# Homo sapiens TTC7B (Tetratricopeptide repeat protein 7B) [Q86TV6]

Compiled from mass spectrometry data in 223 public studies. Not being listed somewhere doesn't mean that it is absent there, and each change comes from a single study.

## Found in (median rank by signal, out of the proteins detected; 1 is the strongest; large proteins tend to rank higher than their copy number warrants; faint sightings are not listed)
* prefrontal cortex | no. 770 of 4900 (2 studies, 580 to 950)
* colon goblet cells | no. 910 of 6800 (1 study)
* perirhinal cortex | no. 820 of 4900 (1 study)
* white matter | no. 800 of 4100 (2 studies, 200 to 1400)
* CA1 region of hippocampus | no. 910 of 5300 (1 study)
* entorhinal cortex | no. 1000 of 4800 (1 study)
* temporal cortex | no. 1200 of 4800 (2 studies, 970 to 1500)
* cerebral cortex | no. 1400 of 5500 (5 studies, 1200 to 2000)
* hippocampal graft (Homo sapiens with Mus musculus) | no. 1700 of 7600 (1 study)
* iPSC-derived retinal pigment epithelium | no. 1700 of 7600 (1 study)
* COR-L24 cells | no. 1900 of 8500 (1 study)
* blood platelets | no. 1200 of 3700 (2 studies, 580 to 1900)
* D283 Med cells | no. 2000 of 9600 (1 study)
* placental villi | no. 1200 of 3200 (1 study)
* cholangiocytes | no. 1900 of 7500 (1 study)
* placental villi (Homo sapiens with Zika virus) | no. 1200 of 3200 (1 study)
* hippocampus | no. 1400 of 4200 (3 studies, 980 to 1900)
* premotor cortex | no. 1400 of 3700 (1 study)
* occipital cortex | no. 1400 of 3800 (1 study)
* placenta barrier model | no. 2100 of 7000 (1 study)
* platelets | no. 1500 of 3500 (3 studies, 1200 to 1600)
* brain organoids (Homo sapiens with Oropouche virus) | no. 1900 of 5200 (1 study)
* iPSC-derived astrocytes | no. 2000 of 6000 (2 studies, 1300 to 2700)
* Purkinje cells | no. 1500 of 3400 (1 study)
* cerebellum | no. 1700 of 3700 (5 studies, 1000 to 1900)
* heart left ventricle | no. 2300 of 6800 (2 studies, 1600 to 3000)
* retinal pigment epithelium | no. 2500 of 7100 (1 study)
* frontal cortex | no. 2000 of 4100 (3 studies, 1200 to 2500)
* kidney tubulointerstitium | no. 2500 of 6800 (1 study)
* brain | no. 2200 of 4900 (4 studies, 1300 to 3300)
* occipital artery | no. 2100 of 4200 (1 study)
* pancreatic neuroendocrine neoplasm | no. 2800 of 7000 (1 study)
* iPSC-derived cortical neurons | no. 2300 of 4600 (1 study)
* dermal microvascular endothelial cells | no. 2700 of 6500 (1 study)
* substantia nigra | no. 2400 of 5000 (2 studies, 2300 to 2500)
* 92-1 cells | no. 1900 of 2900 (1 study)
* pheochromocytoma cells | no. 2100 of 3600 (1 study)
* olfactory bulb | no. 1900 of 3000 (2 studies, 1700 to 2100)
* kidney tubules | no. 2500 of 5000 (1 study)
* HFFF-TERT fibroblasts (Homo sapiens with Human betaherpesvirus 5) | no. 2800 of 6200 (1 study)
* fibroblasts (Homo sapiens with Human betaherpesvirus 5) | no. 3000 of 6900 (1 study)
* MEG-01 cells | no. 3100 of 7300 (2 studies, 2600 to 3600)
* 2-cell embryo | no. 2900 of 6100 (1 study)
* induced neurons | no. 3300 of 7600 (3 studies, 3100 to 3800)
* motor cortex | no. 2100 of 3000 (1 study)
* dermal fibroblasts | no. 3100 of 6700 (2 studies, 2600 to 3600)
* kidney cortex | no. 3000 of 6200 (1 study)
* colorectal tumor | no. 3800 of 10000 (1 study)
* middle temporal gyrus | no. 2200 of 3200 (1 study)
* hepatocytes | no. 2700 of 5100 (1 study)
* UPMD2 cells | no. 2100 of 3200 (1 study)
* sensorimotor cortex | no. 2200 of 3200 (1 study)
* temporal artery | no. 2500 of 4200 (1 study)
* cortical organoids | no. 3000 of 6100 (1 study)
* temporal lobe | no. 2400 of 3800 (1 study)
* iPSC-derived neurons | no. 3600 of 8100 (3 studies, 2600 to 4000)
* midbrain organoids | no. 3100 of 6300 (1 study)
* renal proximal tubular epithelial cells | no. 3200 of 6400 (1 study)
* renal proximal tubular epithelial cells (Homo sapiens with BK polyomavirus) | no. 3200 of 6400 (1 study)
* parietal cortex | no. 2500 of 3700 (1 study)
* iPSC-derived cardiomyocytes | no. 3800 of 8500 (2 studies, 3300 to 4200)
* N/TERT-1 keratinocytes | no. 3400 of 6900 (1 study)
* left ventricle | no. 3200 of 6200 (3 studies, 2800 to 3400)
* ARPE-19 cells | no. 3800 of 8300 (1 study)
* medulloblastoma | no. 3800 of 8200 (1 study)
* dentate gyrus | no. 2900 of 4900 (1 study)
* medulloblastoma tumor | no. 3800 of 8300 (1 study)
* germinal vesicle oocytes | no. 3300 of 6000 (1 study)
* LX-2 cells | no. 3600 of 7300 (2 studies, 2300 to 4900)
* iPSC-derived neural cells | no. 3900 of 8300 (1 study)
* brainstem | no. 2700 of 4000 (1 study)
* valve interstitial cells | no. 3700 of 7600 (1 study)
* thoracic aorta | no. 3600 of 6800 (1 study)
* skin-derived mast cells | no. 2800 of 4100 (1 study)
* SK-MEL-28 cells | no. 4600 of 11000 (1 study)
* pancreatic islets | no. 3700 of 6900 (1 study)
* glioblastoma | no. 4100 of 8300 (2 studies, 2600 to 5600)
* kidney | no. 3700 of 6400 (1 study)
* transplanted colon organoids | no. 3100 of 4700 (1 study)
* carotid atherosclerotic plaque | no. 3100 of 4400 (1 study)
* kidney tubular epithelial cells | no. 4500 of 9200 (1 study)
* TIG-3 cells | no. 3800 of 6700 (1 study)
* adrenal gland | no. 3900 of 6900 (2 studies, 3500 to 4300)
* peripheral blood mononuclear cells | no. 3700 of 6300 (1 study)
* HEK293 cells | no. 4300 of 8100 (15 studies, middle half 3600 to 4600)
* blood neutrophils | no. 3400 of 5000 (1 study)
* TEX cells | no. 4000 of 6800 (1 study)
* mesenchymal stem cells | no. 4000 of 6800 (1 study)
* fibroblasts | no. 4100 of 7000 (2 studies, 3200 to 5000)
* right atrium | no. 3500 of 5200 (2 studies, 3400 to 3700)
* THP-1 macrophages (Homo sapiens with Vaccinia virus) | no. 4200 of 7200 (1 study)
* blastocyst | no. 3700 of 5800 (1 study)
* KBM-7 cells | no. 4300 of 7500 (1 study)
* iPSC-derived dopaminergic neurons | no. 4600 of 8800 (1 study)
* left atrium | no. 3600 of 5300 (1 study)
* colon organoids | no. 4400 of 7500 (1 study)
* Merkel cell carcinoma xenograft tumor (Homo sapiens with Mus musculus) | no. 5300 of 11000 (1 study)
* MEL202 R625G-DEG cells | no. 4500 of 7900 (1 study)
* endothelial colony forming cells | no. 4700 of 8300 (1 study)
* umbilical vein endothelial cells | no. 4100 of 6500 (1 study)
* interventricular septum | no. 3800 of 5400 (1 study)
* breast | no. 4400 of 7300 (1 study)
* iPSC-derived neuronal cells | no. 4500 of 7600 (1 study)
* blood outgrowth endothelial cells | no. 4800 of 8300 (1 study)
* exocrine pancreas | no. 4300 of 6700 (1 study)
* H460 cells | no. 4200 of 6500 (1 study)
* HEK293T cells | no. 4700 of 8000 (6 studies, 3000 to 6700)
* HUVEC | no. 4800 of 8500 (3 studies, 3500 to 5800)
* K562 cells | no. 4600 of 7700 (3 studies, 3800 to 4700)
* mesangial cells | no. 4300 of 6800 (1 study)
* cardiac endothelial cells | no. 4800 of 8400 (1 study)
* lung | no. 5300 of 9800 (2 studies, 4900 to 5700)
* liver sinusoidal endothelial cells | no. 4400 of 6800 (1 study)
* HCT116 cells | no. 4400 of 6700 (3 studies, 4100 to 4400)
* 293T cells (Homo sapiens with Severe acute respiratory syndrome coronavirus 2) | no. 4700 of 7600 (1 study)
* THP-1 macrophages | no. 4500 of 7100 (1 study)
* synovial membrane | no. 4500 of 7000 (1 study)
* 293T cells | no. 4700 of 7600 (1 study)
* liver endothelial cells | no. 5000 of 8400 (1 study)
* 1321N1 cells | no. 5700 of 11000 (1 study)
* VCaP cells | no. 4600 of 7100 (1 study)
* DAOY cells | no. 4600 of 7000 (1 study)
* aortic endothelial cells | no. 5200 of 8600 (1 study)
* MIA PaCa-2 cells | no. 4700 of 7000 (1 study)
* cardiac organoids | no. 4600 of 6600 (1 study)
* cerebral organoids | no. 5000 of 7800 (1 study)
* brain endothelial cells | no. 5200 of 8500 (1 study)
* lung endothelial cells | no. 5200 of 8500 (1 study)
* pancreatic tumor | no. 5200 of 8200 (2 studies, 4600 to 5700)
* LNCaP cells | no. 5000 of 7600 (2 studies, 4100 to 5900)
* Flp-In T-REx 293 cells | no. 5200 of 8300 (1 study)
* kidney endothelial cells | no. 5300 of 8500 (1 study)
* KYSE-270 cells | no. 5200 of 8300 (1 study)
* T-REx-293 cells | no. 5400 of 8900 (1 study)
* embryoid bodies | no. 5400 of 8900 (1 study)
* fibroblasts (Homo sapiens with Murine respirovirus) | no. 5000 of 7300 (1 study)
* HAP1 cells | no. 5400 of 8600 (3 studies, 4200 to 6500)
* NCI-H660 cells | no. 5700 of 9500 (1 study)
* melanoma | no. 5100 of 7400 (2 studies, 5000 to 5100)
* Flp-In 293 cells | no. 5200 of 7700 (1 study)
* LS180 cells | no. 6200 of 11000 (1 study)
* LM2 cells | no. 5100 of 7400 (1 study)
* PC-3 cells | no. 5700 of 9000 (1 study)
* HEK293 Flp-In cells | no. 5600 of 8400 (1 study)
* MDA-MB-231 cells | no. 5900 of 9400 (3 studies, 3800 to 6400)
* KCNR cells | no. 5700 of 8700 (1 study)
* IMR-90 cells | no. 5800 of 8800 (1 study)
* NALM-6 cells | no. 5600 of 8100 (1 study)
* SU.86.86 cells | no. 5500 of 7900 (1 study)
* HT-1080 cells | no. 5800 of 8500 (2 studies, 5500 to 6100)
* MCF7 cells | no. 6000 of 8900 (1 study)
* foreskin fibroblasts | no. 6100 of 8800 (1 study)
* lentoid bodies | no. 6000 of 8700 (1 study)
* SH-SY5Y cells | no. 6100 of 8700 (1 study)
* MAST109 cells | no. 6100 of 8700 (1 study)
* iPSC-derived macrophages | no. 6300 of 9100 (1 study)
* Huh7 cells | no. 7100 of 11000 (1 study)
* MDA-MB-468 cells | no. 7300 of 11000 (1 study)

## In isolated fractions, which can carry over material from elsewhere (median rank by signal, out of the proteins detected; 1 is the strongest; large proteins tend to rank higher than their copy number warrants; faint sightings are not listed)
* LAPC-4 cells, extracellular vesicles | no. 720 of 5600 (1 study)
* cerebral cortex, synaptoneurosomes | no. 790 of 5400 (1 study)
* angular gyrus, Sarkosyl-soluble fraction | no. 830 of 4000 (1 study)
* metastatic melanoma tissue, extracellular vesicles | no. 1000 of 6000 (1 study)
* HEK293T cells, extracellular vesicles | no. 900 of 4200 (1 study)
* angular gyrus, sarkosyl-insoluble fraction | no. 1400 of 7500 (1 study)
* NB-EBC1 cells, plasma membrane | no. 1300 of 5000 (1 study)
* foreskin fibroblasts, nucleus | no. 1300 of 4500 (1 study)
* glioblastoma cells, mitochondria-associated membranes | no. 1700 of 7500 (1 study)
* spinal cord, synaptoneurosomes | no. 1500 of 5500 (1 study)
* cerebral cortex, microvessels | no. 1600 of 6100 (1 study)
* A549 cells, early endosomes (Homo sapiens with Influenza A virus) | no. 1900 of 7400 (1 study)

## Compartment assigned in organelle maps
* plasma membrane | HEK293 cells

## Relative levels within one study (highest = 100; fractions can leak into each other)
* HCC1187 cells 100, BT-549 cells 96, HCC1569 cells 77, MCF7 cells 71, down to HCC70 cells 44
* MDA-MB-157 cells 100, CAL-51 cells 50, HCC1143 cells 40, MCF7 cells 33, down to T47D cells 26
* BT-549 cells 100, SUM185PE cells 96, MDA-MB-231 cells 75, HCC2157 cells 72, down to MDA-MB-468 cells 54
* TALL-104 cells 100, HAL-01 cells 66, PEER cells 57, CCRF-HSB-2 cells 50, down to Kasumi-10 cells 8
* COR-L24 cells 100, KYSE-270 cells 10, SU.86.86 cells 7, TT cells 4
* fractions of trophectoderm stem cells: extracellular vesicles 100
* adipocytes 100, stromal vascular fraction 35, white adipose tissue 24
* fractions of MDA-MB-231 cells: motile vesicles 100, small extracellular vesicles 69, blebbisomes 47, large extracellular vesicles 44

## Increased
* human 22Rv1 prostate cancer cells vs human RWPE-1 benign prostate epithelial cells; 22Rv1 prostate cancer cells vs benign RWPE-1 cells, both in MEM: quantified only in 22Rv1 (n=3)
* human ASC/TERT1 adipose-derived mesenchymal stem cells carrying an empty vector; osteogenic induction for 14 days vs growth medium (day 0), mock control cells: 1.6x (n=3)
* differentiated epithelial cells of human colon organoids grown in vitro vs stem cells of human colon organoids grown in vitro; differentiated cells vs stem cells: 2.6x (n=3)
* embryoid bodies differentiated from human H9 embryonic stem cells vs human H9 embryonic stem cells; embryoid body differentiation vs undifferentiated stem cells: 1.4x (n=3)
* embryoid bodies differentiated from human HS980 embryonic stem cells vs human HS980 embryonic stem cells; embryoid body differentiation vs undifferentiated stem cells: 1.8x (n=3)
* FACS-sorted erythroid cells from in vitro differentiation of human CD34+ hematopoietic stem and progenitor cells; late basophilic stage vs proerythroblast/early basophilic stage: 2.2x (n=4)
* human HCC827 lung adenocarcinoma cells; gefitinib-resistant HCC827/GR vs parental HCC827: quantified only in GR resistant (n=3)
* extracellular vesicles from human HEK-293T cells; TSPAN2 overexpression vs CD63 overexpression: 3.2x (n=3)
* CD34-positive hematopoietic stem cells from mobilized peripheral blood of healthy donors, expanded in vitro; 14 days on 2D polystyrene vs day 0: 1.5x (n=4)
* CD34-positive hematopoietic stem cells from mobilized peripheral blood of healthy donors, expanded in vitro; 14 days on 3D PDMS scaffolds vs day 0: 1.6x (n=4)
* human HMC3 microglial cells; Torin2 (24 h) vs DMSO: 1.5x (n=3)
* proliferative early-passage human IMR90 lung fibroblasts; serum starvation (0.01% FBS, 1 day) vs complete medium: 1.5x (n=3)
* human hiPSC-derived Ngn2-induced neurons vs human hiPSCs; Ngn2-induced neurons (18 days) vs hiPSCs: 7.5x (n=2)
* H9 human embryonic stem cells differentiating into induced neurons by NGN2 induction; day 1 vs day 0 of neuronal differentiation: 2.4x (n=2)
* H9 human embryonic stem cells differentiating into induced neurons by NGN2 induction; day 2 vs day 0 of neuronal differentiation: 3.4x (n=2)
* H9 human embryonic stem cells differentiating into induced neurons by NGN2 induction; day 4 vs day 0 of neuronal differentiation: 3.7x (n=2)
* H9 human embryonic stem cells differentiating into induced neurons by NGN2 induction; day 6 vs day 0 of neuronal differentiation: 3.7x (n=2); this study has 3 more such comparisons
* human iPSC-derived NGN2-induced glial-free excitatory neurons (igNeurons) differentiated from iPSCs; 9 days of differentiation vs undifferentiated iPSCs: quantified only in Day 9 (n=3)
* human iPSC-derived NGN2-induced glial-free excitatory neurons (igNeurons) differentiated from iPSCs; day 40 neurons vs undifferentiated iPSCs: quantified only in Day 40 (n=3)
* human induced pluripotent stem cells differentiated into keratinocytes in culture; day 17 of differentiation vs day 0: 1.7x (n=5)
* human KOLF2.1J iPSCs differentiated into neurons in culture; day 3 of neuronal differentiation vs undifferentiated iPSCs: 4.8x (n=5)
* human KOLF2.1J iPSCs differentiated into neurons in culture; day 7 of neuronal differentiation vs undifferentiated iPSCs: 6x (n=5)
* human KOLF2.1J iPSCs differentiated into neurons in culture; day 10 of neuronal differentiation vs undifferentiated iPSCs: 4x (n=5)
* human KOLF2.1J iPSCs differentiated into neurons in culture; day 14 of neuronal differentiation vs undifferentiated iPSCs: 3.7x (n=5); this study has 2 more such comparisons
* human Ff-I01 iPSCs differentiated into hepatocyte-like cells in 2D culture; day 9 of differentiation vs day 0 iPSCs: 1.6x (n=3)
* human JMSU1 bladder cancer cells; erdafitinib-resistant vs parental: 1.6x (n=3)
* human K562 chronic myeloid leukemia cells and their imatinib-resistant derivative ImR; imatinib-resistant ImR vs parental K562, both drug-free: 1.7x (n=4)
* immortalized human KM155C25 skeletal muscle satellite cells; differentiation day 3 (72 h) vs proliferating myoblasts (day -1): 1.5x (n=3)
* immortalized human KM155C25 skeletal muscle satellite cells; differentiation day 4 (96 h) vs proliferating myoblasts (day -1): 1.6x (n=3)
* human LNCaP prostate cancer cells vs human RWPE-1 benign prostate epithelial cells; LNCaP prostate cancer cells vs benign RWPE-1 cells, both in MEM: quantified only in LNCaP (n=3)
* human LUHMES cells differentiated towards neurons in culture; day 15 of differentiation vs day 0, wild type: 3.9x (n=3)
* human MCF7 breast cancer cells; long-term estrogen-deprived (LTED) cells in their own estrogen-free medium vs parental cells in normal medium: quantified only in LTED (n=3)
* human PC3 prostate cancer cells vs human RWPE-1 benign prostate epithelial cells; PC3 prostate cancer cells vs benign RWPE-1 cells, both in MEM: quantified only in PC3 (n=3)
* human ReNcell neural stem cells differentiated into neurons; day 18 vs day 0 of neuronal induction, 2D culture: 1.5x (n=2)
* human ReNcell neural stem cells differentiated into neurons; day 3 vs day 0 of neuronal induction, 3D culture: 1.4x (n=2)
* human ReNcell neural stem cells differentiated into neurons; day 8 vs day 0 of neuronal induction, 3D culture: 1.6x (n=2)
* human ReNcell neural stem cells differentiated into neurons; day 18 vs day 0 of neuronal induction, 3D culture: 1.6x (n=2)
* PMA-differentiated human THP-1 macrophages; MVA infection (12 h) vs mock-infected (12 h): 1.5x (n=2)
* PMA-differentiated human THP-1 macrophages; MVA infection with cytosine arabinoside (12 h) vs mock-infected (12 h): 1.5x (n=2)
* human U251 glioblastoma cells under continuous temozolomide treatment; temozolomide for 6 days vs untreated: 2.2x (n=5)
* human WaGa Merkel cell carcinoma cells; TA shRNA knockdown vs no knockdown, both with doxycycline for 9 days: quantified only in TA knockdown (n=3)

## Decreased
* adrenal gland tissue from children; adrenocortical tumour vs normal adrenal tissue: 1.7x (n=32)
* brain tissue from human donors; c9+FTLD-TDP vs healthy control: 1.8x (n=10)
* surgically resected breast tissue from patients with triple-negative breast cancer; triple-negative breast tumor vs matched adjacent non-tumor tissue: 1.7x (n=9)
* patient-derived GNS166 glioma stem cells cultured as adherent neural stem cell cultures; 5 µM FRB44 vs untreated: 1.9x (n=4)
* extracellular vesicles from human HEK-293T cells; TSPAN3 overexpression vs CD63 overexpression: 1.9x (n=3)
* human induced pluripotent stem cells 201B7 vs human dermal fibroblasts HDF1388 in culture; iPSC 201B7 vs parental dermal fibroblasts: 3.1x (n=3)
* liver tissue from patients with hepatocellular carcinoma; hepatocellular carcinoma tumor vs adjacent non-tumor tissue: 2.5x (n=124)
* human induced pluripotent stem cell-derived retinal pigment epithelium monolayers; 48 h after enzymatic dissociation vs undissociated monolayer: 1.5x (n=3)
* human UM-Chor1 chordoma cells expressing Cas9; TBXT-inhibiting DARPin D4 vs control DARPin E3_5, both with non-targeting sgRNA: 1.6x (n=3)

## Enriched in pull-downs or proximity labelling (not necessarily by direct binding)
* streptavidin pull-downs from human Flp-In T-REx HEK293 cells expressing BirA* fusion proteins, treated with tetracycline and biotin; EPHB6-BirA*-FLAG pull-down vs YFP-BirA*-FLAG control: 21x (n=3)
* streptavidin pull-downs from human HEK293T cells; miniTurbo-CSNK1G1 (30 min biotin) vs miniTurbo-V5 alone (60 min biotin): quantified only in CK1γ1 bait (n=3)
* streptavidin pull-downs from human HEK293 T-REx cells expressing BirA*-FLAG fusions, induced with tetracycline and treated with biotin; EPHA2-BirA*-FLAG BioID vs YFP-BirA*-FLAG control: 20x (n=3)

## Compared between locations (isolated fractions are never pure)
* Homo sapiens; primary adipocytes vs stromal vascular fraction: 2.8x higher (n=7)
* extracellular vesicles isolated by density gradient from postmortem brain tissue of individuals with Alzheimer's disease; density fraction 4 (endo-lysosomal-enriched EVs) vs fraction 1 (plasma membrane-enriched EVs): 2.7x higher (n=8)
* extracellular vesicles isolated by density gradient from postmortem brain tissue of individuals with Alzheimer's disease; density fraction 8 vs fraction 1: 3.1x higher (n=5)
* washed milk fat globules from human breast milk; milk fat globule membrane fraction vs intact milk fat globules: 11x higher (n=12)
* Homo sapiens foreskin fibroblasts; nuclear vs cytoplasmic fraction, mock-infected: quantified only in Nucleus mock (n=3)
* extracellular vesicles from conditioned medium of human Jurkat cells; 100,000 g pellet vs 10,000 g pellet: 4.2x higher (n=3)
* Homo sapiens trophectoderm stem cells; extracellular vesicles vs whole cell lysate: quantified only in EVs (n=6)
* laser-microdissected formalin-fixed post-mortem human brain tissue; white matter vs cortex in control brain: 15x lower (n=3)

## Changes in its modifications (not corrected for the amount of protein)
* S159 phosphorylation (Q86TV6): differentiated human SGBS adipocytes at day 12; 2 µM rosiglitazone vs solvent control: quantified only in solvent (n=4)
* S159 phosphorylation (Q86TV6): differentiated human SGBS adipocytes at day 12 vs human SGBS preadipocytes; differentiated adipocytes (solvent) vs preadipocytes: quantified only in solvent (n=4)
* S160 phosphorylation (Q86TV6): human MCF-7 breast cancer cells; FGF4 (1 h) vs untreated: 1.9x lower (n=3)
* S160 phosphorylation (Q86TV6): differentiated human SGBS adipocytes at day 12; 2 µM rosiglitazone vs solvent control: 3.8x higher (n=4)
* S202 phosphorylation (Q86TV6): human cardiac myocytes (HCM) in culture; 10% serum (10 min) vs untreated: 2.1x lower (n=4)
* S202 phosphorylation (Q86TV6): human ML-1 cells; 10% serum (10 min) vs untreated: 2.2x lower (n=4)
* S625 phosphorylation (Q86TV6): human OVCAR5 ovarian cancer cells; cisplatin for 24 h vs untreated, V5-CT45 cells: 3.4x higher (n=4)
* S629 phosphorylation (Q86TV6): human cardiac myocytes (HCM) in culture; 10% serum (10 min) vs untreated: 3.1x lower (n=4)
* S629 phosphorylation (Q86TV6): human OVCAR5 ovarian cancer cells; cisplatin for 24 h vs untreated, V5-CT45 cells: 3.4x higher (n=4)
* S630 phosphorylation (Q86TV6): human 59M ovarian cancer cells; carboplatin vs untreated, control siRNA: 2.8x higher (n=4)
* S630 phosphorylation (Q86TV6): human cardiac myocytes (HCM) in culture; 10% serum (10 min) vs untreated: 3x lower (n=4)
* S630 phosphorylation (Q86TV6): human OVCAR5 ovarian cancer cells; cisplatin for 24 h vs untreated, V5-CT45 cells: 3.2x higher (n=4)
* S630 phosphorylation (Q86TV6): human RPE1 epithelial cells; DYRK1B-SFB overexpression (doxycycline, 36 h) vs DYRK1B control line: 1.5x higher (n=2)
* S630 phosphorylation (Q86TV6): human SW837 colorectal cancer cells; MRTX1257 (72 h) vs DMSO: 1.5x higher (n=4)
* S651 phosphorylation (Q86TV6): human MIA PaCa-2 cells; 10% serum (10 min) vs untreated: 17x higher (n=4)
* S673 phosphorylation (Q86TV6): human OVCAR5 ovarian cancer cells; cisplatin for 24 h vs untreated, V5 control cells: 2.3x higher (n=4)
* S673 phosphorylation (Q86TV6): human OVCAR5 ovarian cancer cells; cisplatin for 24 h vs untreated, V5-CT45 cells: 3.4x higher (n=4)
* S677 phosphorylation (Q86TV6): human 59M ovarian cancer cells; CT45 siRNA vs control siRNA, carboplatin: 3x lower (n=4)
* S678 phosphorylation (Q86TV6): washed blood platelets from healthy adult volunteers; CRP-XL (10 µg/ml, 5 min) vs resting: 1.4x lower (n=5)
* T655 phosphorylation (Q86TV6): washed blood platelets from healthy adult volunteers; CRP-XL (10 µg/ml, 5 min) vs resting: 1.6x lower (n=5)